== gna11a, Gna11 protein, Danio rerio [B3DI16] ==

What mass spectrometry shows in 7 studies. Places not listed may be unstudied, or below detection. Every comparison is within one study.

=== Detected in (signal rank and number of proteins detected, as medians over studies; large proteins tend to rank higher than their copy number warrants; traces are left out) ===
telencephalon	#400 of 700 (1 study)
embryo	#2100 of 3800 (1 study)
larva	#2800 of 6000 (1 study)
eye	#1900 of 2700 (1 study)
larval trunk	#3100 of 5700 (1 study)
PAC2 cells	#4400 of 6400 (1 study)

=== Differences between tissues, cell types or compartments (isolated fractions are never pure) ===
lens of adult wild-type AB zebrafish; lens nucleus vs lens cortex: 2× higher (n=3)